DNMT3L (DNA (cytosine-5)-methyltransferase 3-like) in Homo sapiens

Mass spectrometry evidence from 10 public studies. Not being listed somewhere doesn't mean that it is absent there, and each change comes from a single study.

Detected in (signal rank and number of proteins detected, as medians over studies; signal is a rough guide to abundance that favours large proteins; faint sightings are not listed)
trophectoderm-like cells: #360 of 8600 (1 study)
naive pluripotent stem cells: #270 of 4300 (1 study)
ACH-3P cells: #300 of 2600 (1 study)
blastocyst: #480 of 5800 (1 study)
embryo: #320 of 1200 (1 study)
2102Ep cells: #840 of 3200 (1 study)
maternal-fetal contact region: #770 of 1200 (1 study)
BeWo b30 cells: #2700 of 4000 (1 study)

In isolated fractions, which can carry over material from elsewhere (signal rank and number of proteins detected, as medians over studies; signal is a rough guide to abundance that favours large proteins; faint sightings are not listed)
naive pluripotent stem cells, chromatin: #61 of 5600 (1 study)

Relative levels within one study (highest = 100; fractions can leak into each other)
2102Ep cells 100

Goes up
human ASC/TERT1 adipose-derived mesenchymal stem cells carrying an empty vector | osteogenic induction for 14 days vs growth medium (day 0), mock control cells | 9.9× (n=3)
human ASC/TERT1 adipose-derived mesenchymal stem cells carrying a control shRNA vector | osteogenic induction for 14 days vs growth medium (day 0), control shRNA cells | quantified only in shCtrl day 14 (n=3)
human Ff-I01 iPSCs differentiated into hepatocyte-like cells in 2D culture | day 4 of differentiation vs day 0 iPSCs | 27× (n=2)
human Ff-I01 iPSCs differentiated into hepatocyte-like cells in 2D culture | day 7 of differentiation vs day 0 iPSCs | 33× (n=3)
human Ff-I01 iPSCs differentiated into hepatocyte-like cells in 2D culture | day 9 of differentiation vs day 0 iPSCs | 13× (n=3)
human Ff-I01 iPSCs differentiated into hepatocyte-like cells in 2D culture | day 11 of differentiation vs day 0 iPSCs | 9.5× (n=3); this study has 3 more such comparisons

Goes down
chromatin-enriched fraction of human H9 naive pluripotent stem cells | DNMT3L knockout vs wild type | 2000× (n=3)
human naive pluripotent stem cells differentiated in 2D culture toward trophectoderm | 2% DMSO vs N2B27 medium without DMSO | 2.6×

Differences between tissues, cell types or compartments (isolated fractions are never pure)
Homo sapiens | embryonal carcinoma cells vs foreskin fibroblasts | quantified only in EC cells (n=3)